Title: Mus musculus Protein WWC2 (Wwc2)

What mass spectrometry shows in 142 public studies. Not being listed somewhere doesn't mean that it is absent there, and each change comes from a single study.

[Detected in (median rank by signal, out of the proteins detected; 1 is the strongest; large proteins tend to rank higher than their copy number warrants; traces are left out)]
  fetal liver HSPCs: rank 500 of 3800 (1 study)
  cortical GFP-negative cells: rank 560 of 4700 (1 study)
  calvarial osteoblasts: rank 580 of 4800 (1 study)
  MH22a cells: rank 690 of 6300 (1 study)
  podocytes: rank 1500 of 7400 (1 study)
  oocytes: rank 1000 of 3600 (4 studies, 240 to 3900)
  lung fibroblasts: rank 1600 of 7100 (1 study)
  late 2-cell embryo: rank 1400 of 5200 (2 studies, 1400 to 1500)
  late 1-cell embryo: rank 1500 of 5200 (2 studies, 1200 to 1900)
  full-grown oocytes: rank 1200 of 3200 (2 studies)
  4-cell embryo: rank 1400 of 3600 (2 studies)
  MII oocytes: rank 1800 of 5200 (2 studies, 1500 to 2100)
  morula: rank 1700 of 4300 (2 studies, 1600 to 1700)
  8-cell embryo: rank 1600 of 3900 (2 studies)
  glomeruli: rank 2500 of 9700 (1 study)
  testis: rank 2200 of 7200 (6 studies, 280 to 5800)
  striatum: rank 2300 of 7800 (3 studies, 1700 to 2900)
  CGR8 cells: rank 2100 of 6000 (1 study)
  Neuro-2a cells: rank 2300 of 7200 (2 studies, 1300 to 3200)
  spermatocytes: rank 2200 of 7000 (1 study)
  1-cell embryo: rank 1300 of 2500 (1 study)
  peripheral nerve: rank 1500 of 2900 (1 study)
  2-cell embryo: rank 1400 of 2200 (1 study)
  E0771 cells: rank 2200 of 6000 (1 study)
  blastocyst: rank 1900 of 4400 (3 studies, 1800 to 2800)
  mini-oocytes: rank 2500 of 6000 (1 study)
  round spermatids: rank 2500 of 6100 (2 studies, 1400 to 3600)
  lung adenocarcinoma cells: rank 2500 of 5500 (1 study)
  embryonic fibroblasts: rank 2700 of 6500 (16 studies, middle half 2000 to 3100)
  CLU177 cells: rank 2300 of 4100 (1 study)
  retina: rank 3100 of 7300 (3 studies, 2900 to 5100)
  cortical astrocytes: rank 3000 of 6500 (1 study)
  B16-F10 cells: rank 3200 of 7400 (1 study)
  NSC-34 cells: rank 3000 of 6300 (1 study)
  heart: rank 3000 of 6000 (2 studies, 2500 to 3400)
  pericytes: rank 2800 of 5000 (1 study)
  lung: rank 3100 of 6500 (12 studies, middle half 2900 to 3600)
  C2C12 cells: rank 3300 of 7200 (1 study)
  fibroblasts: rank 3100 of 6400 (2 studies, 3000 to 3300)
  embryonic stem cells: rank 3100 of 5300 (13 studies, middle half 2800 to 3500)
  ML-1 cells: rank 3600 of 7000 (1 study)
  NIH-3T3 cells: rank 3300 of 5700 (3 studies, 2900 to 3500)
  small cell lung cancer cells: rank 3300 of 5700 (1 study)
  hippocampus: rank 3400 of 5900 (6 studies, 840 to 4900)
  mIMCD3 cells: rank 3300 of 5400 (1 study)
  liver sinusoidal endothelial cells: rank 3600 of 6500 (1 study)
  liver: rank 4000 of 7800 (4 studies, 2600 to 4900)
  tenocytes: rank 3600 of 6200 (1 study)
  bEnd.3 cells: rank 3400 of 5300 (2 studies, 3300 to 3400)
  sciatic nerve: rank 3900 of 7000 (3 studies, 1800 to 4900)
  posterior presomitic mesoderm: rank 4100 of 7800 (1 study)
  spermatogonia: rank 4000 of 7300 (1 study)
  glomerulus: rank 3800 of 6300 (3 studies, 3400 to 4100)
  somites: rank 4200 of 7800 (1 study)
  N9 microglia: rank 3900 of 6300 (1 study)
  anterior presomitic mesoderm: rank 4400 of 7800 (1 study)
  brain: rank 4500 of 7600 (7 studies, 350 to 5100)
  prefrontal cortex: rank 4200 of 6200 (1 study)
  gonadal adipose tissue: rank 4300 of 6400 (1 study)
  brain endothelial cells: rank 4600 of 7200 (1 study)
  thalamus: rank 5100 of 8800 (1 study)
  kidney: rank 4400 of 6800 (7 studies, 3500 to 5500)
  muscle stem cells: rank 4500 of 6900 (1 study)
  subcutaneous adipose tissue: rank 5100 of 8700 (1 study)
  pluripotent stem cells: rank 4700 of 7000 (1 study)
  forebrain: rank 5000 of 7600 (1 study)
  gonadal white adipocytes: rank 5100 of 7600 (1 study)
  primary neurons: rank 5600 of 9200 (1 study)
  kidney glomerulus: rank 5500 of 8800 (1 study)
  visceral adipose tissue: rank 5500 of 8700 (1 study)
  ovary: rank 5500 of 7900 (1 study)
  cortical neurons: rank 5700 of 8600 (1 study)

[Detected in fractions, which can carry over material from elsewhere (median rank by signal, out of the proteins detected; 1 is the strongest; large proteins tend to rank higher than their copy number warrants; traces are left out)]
  gonadal white adipocytes, culture medium: rank 240 of 6900 (1 study)
  inferior colliculus, synaptosome-enriched P2 fraction: rank 440 of 4700 (1 study)
  bone marrow, cytoplasm: rank 2400 of 8000 (1 study)

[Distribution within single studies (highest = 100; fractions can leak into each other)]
  dorsal spinal cord 100, sciatic nerve 12, dorsal root ganglion 5

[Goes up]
  TLR9 ligand added vs none, in wild-type B cells stimulated with anti-IgM and anti-CD40 [splenic CD23+ B cells from mice, purified and stimulated in vitro]: 3-fold (n=4)
  TLR9 ligand added vs none, in Rock1 knockout B cells stimulated with anti-IgM and anti-CD40 [splenic CD23+ B cells from mice, purified and stimulated in vitro]: 2.3-fold (n=4)
  4 weeks vs 1 week of age [brain of C57BL/6J mice]: 2.9-fold (n=9)
  PD0325901 only (CHIR99021 withdrawn) for 3 days vs 2iL [mouse E14Tg2a embryonic stem cells]: 1.8-fold (n=3)
  Lsd1 knockout vs wild type [mouse CCE embryonic stem cells]: 1.4-fold (n=4)
  Rbm20 P635L knock-in vs wild type [NP-40 soluble fraction of left ventricles of 14-17 week old mice]: 1.3-fold (n=6)
  Rbm20 R636Q knock-in vs wild type [NP-40 soluble fraction of left ventricles of 14-17 week old mice]: 1.4-fold (n=6)
  ethanol vs untreated, in wild-type cells [mouse kidney medullary (KM) cells]: 3.5-fold (n=3)
  postnatal day 5 vs day 2 [oocytes isolated from mouse ovaries]: 3.7-fold (n=6)
  early pachytene vs zygotene spermatocytes [sorted male germ cells from mouse testis]: 2-fold (n=3)

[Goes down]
  blastocyst vs full-grown oocyte [blastocysts from C57BL/6J female x PWK/PhJ male mice, cultured in vitro from 8-cell embryos vs full-grown oocytes of C57BL/6J female mice]: 2.3-fold (n=2)
  wild-type C. rodentium-attached cells (6 dpi) vs uninfected [EpCAM+ colonic epithelial cells sorted from distal colon of C57BL/6 mice]: 3-fold (n=3)
  CRM12 C. rodentium-attached cells (6 dpi) vs uninfected [EpCAM+ colonic epithelial cells sorted from distal colon of C57BL/6 mice]: 2.6-fold (n=3)
  Clpp knockout vs control, both with non-targeting siRNA [immortalized mouse embryonic fibroblasts]: quantified only in control (n=3)
  serum/LIF steady state vs 2iL ground state [mouse E14Tg2a embryonic stem cells]: 2-fold (n=3)
  CHIR99021 only (PD0325901 withdrawn) for 1 day vs 2iL [mouse E14Tg2a embryonic stem cells]: 1.6-fold (n=3)
  CHIR99021 only (PD0325901 withdrawn) for 3 days vs 2iL [mouse E14Tg2a embryonic stem cells]: 1.7-fold (n=3)
  wild-type LSD1 rescue vs Lsd1 knockout [mouse CCE embryonic stem cells]: 1.3-fold (n=4)
  Ndufs4 knockout vs non-targeting control [allograft tumors of mouse melanoma cells grown in C57BL/6 mice]: 1.4-fold (n=4)
  4F mini-oocytes (day 21) vs in vivo fully grown oocytes [oocyte-like cells (mini-oocytes) induced in culture from mouse embryonic stem cells vs fully grown oocytes collected from ovaries of mice]: 3.1-fold (n=3)
  8F mini-oocytes (day 21) vs in vivo fully grown oocytes [oocyte-like cells (mini-oocytes) induced in culture from mouse embryonic stem cells vs fully grown oocytes collected from ovaries of mice]: 3.8-fold (n=3)
  zygotene vs leptotene spermatocytes [sorted male germ cells from mouse testis]: 1.9-fold (n=3)

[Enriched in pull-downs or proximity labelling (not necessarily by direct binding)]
  astrocyte TurboID pull-down vs tdTomato control pull-down, both PBS-injected [streptavidin pull-downs of biotinylated proteins from cortex of adult mice with astrocyte-specific AAV expression]: 2.5-fold (n=3)
  Myc-BirA*-TRIM9 deltaRING pull-down vs Myc-BirA* alone [streptavidin pull-downs of biotinylated proteins from cultured mouse embryonic cortical neurons]: 4.4-fold (n=2)
  Myc-BirA*-TRIM67 deltaRING pull-down vs Myc-BirA* alone [streptavidin pull-downs of biotinylated proteins from cultured mouse embryonic cortical neurons]: 2.8-fold (n=2)
  Homer1 intrabody-TurboID vs control TurboID [biotinylated proteins captured from hippocampal CA1 pyramidal neurons of mice]: 5.7-fold (n=4)
  3XFLAG-YAP pull-down vs 3XFLAG-Ruby pull-down [anti-FLAG pull-downs from conditionally immortalized mouse podocytes (hsMPs) expressing 3XFLAG-tagged protein]: quantified only in YAP bait (n=5)

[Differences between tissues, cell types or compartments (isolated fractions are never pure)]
  dorsal spinal cord vs dorsal root ganglia [Mus musculus]: 19-fold higher (n=6)
  kidney vs brain [Mus musculus]: 1.3-fold higher (n=2)
  Lgr5-high cells vs Lgr5-low cells [Mus musculus]: 9.6-fold lower (n=12)

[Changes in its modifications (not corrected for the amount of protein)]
  S1017 phosphorylation (Q6NXJ0): chronic insulin vs untreated, both insulin-stimulated [mouse 3T3-L1 adipocytes differentiated in culture]: 1.5-fold lower (n=4)
  S1017 phosphorylation (Q6NXJ0): Ybx1 shRNA knockdown vs non-targeting shRNA [mouse Ba/F3 pro-B cells expressing JAK2 V617F]: 1.9-fold lower (n=4)
  S1017 phosphorylation (Q6NXJ0): 450 mOsm/l medium vs 350 mOsm/l control, both at 37 °C [quiescent primary lung fibroblasts from mice, grown to confluence in culture]: 1.8-fold higher (n=2)
  S1017 phosphorylation (Q6NXJ0): 32 °C vs 37 °C, both in 350 mOsm/l medium [quiescent primary lung fibroblasts from mice, grown to confluence in culture]: 1.5-fold lower (n=2)
  S1017 phosphorylation (Q6NXJ0): day 3 vs day 1 after plating, Erk1 R84H [mouse NIH3T3 cell clones stably expressing human Erk1]: 2.1-fold lower (n=3)
  S269 phosphorylation (Q6NXJ0): chronic insulin vs untreated, both insulin-stimulated [mouse 3T3-L1 adipocytes differentiated in culture]: 1.8-fold lower (n=4)
  S276 and/or S278 phosphorylation (Q6NXJ0): 30 min of epiblast-like cell induction vs untreated [mouse embryonic stem cells (E14TG2a) differentiated towards epiblast-like cells]: quantified only in 30 min (n=4)
  S37 phosphorylation (Q6NXJ0): 450 mOsm/l medium vs 350 mOsm/l control, both at 37 °C [quiescent primary lung fibroblasts from mice, grown to confluence in culture]: 1.7-fold higher (n=2)
  S903 phosphorylation (Q6NXJ0): 450 mOsm/l medium vs 350 mOsm/l control, both at 37 °C [quiescent primary lung fibroblasts from mice, grown to confluence in culture]: 1.5-fold higher (n=2)
  S903 phosphorylation (Q6NXJ0): 32 °C vs 37 °C, both in 350 mOsm/l medium [quiescent primary lung fibroblasts from mice, grown to confluence in culture]: 1.5-fold lower (n=2)